# Caenorhabditis elegans pas-2 (Proteasome subunit alpha type-2)

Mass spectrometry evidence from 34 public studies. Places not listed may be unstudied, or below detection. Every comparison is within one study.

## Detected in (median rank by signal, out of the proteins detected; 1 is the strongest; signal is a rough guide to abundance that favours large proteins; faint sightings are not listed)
embryo	#180 of 1900 (1 study)
dauer larva	#480 of 3100 (1 study)
gravid adult	#540 of 3400 (1 study)
whole body	#660 of 4900 (10 studies, middle half 380 to 780)
larva	#620 of 3300 (1 study)
whole animal	#830 of 4700 (4 studies, 540 to 1400)
whole worm	#470 of 1400 (1 study)
L4 larva	#770 of 3800 (2 studies, 760 to 780)
gonad	#640 of 2500 (1 study)
whole organism	#830 of 4100 (6 studies, 420 to 1300)
young adult	#910 of 4900 (3 studies, 430 to 2300)
adult worm	#760 of 2100 (1 study)
intestine	#900 of 2100 (1 study)

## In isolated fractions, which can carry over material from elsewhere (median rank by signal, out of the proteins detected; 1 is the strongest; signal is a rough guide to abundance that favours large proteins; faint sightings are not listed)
whole-animal lysate, soluble fraction	#360 of 4000 (1 study)
whole-animal lysate, insoluble fraction	#520 of 2700 (1 study)
whole animal, insoluble fraction	#690 of 3900 (1 study)
L4 larva, mitochondria	#1200 of 5900 (1 study)

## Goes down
day 15 vs day 1 of adulthood, wild type [whole adult C. elegans worms]: 2.3-fold (n=4)

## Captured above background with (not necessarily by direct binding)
TEBP-2::GFP IP vs untagged N2 IP [anti-GFP immunoprecipitates from extracts of Caenorhabditis elegans embryos]: 2.1-fold (n=4, technical repeats)
TurboID::PRG-1 pull-down vs TurboID::PIE-1 3'UTR control [TurboID proximity-labelling pull-downs from adult Caenorhabditis elegans]: 3-fold (n=3)

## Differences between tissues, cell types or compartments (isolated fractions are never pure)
gonad vs intestine, single-worm tissue [Caenorhabditis elegans]: 1.7-fold higher (n=6)
gonad vs intestine [Caenorhabditis elegans]: 2-fold higher (n=3)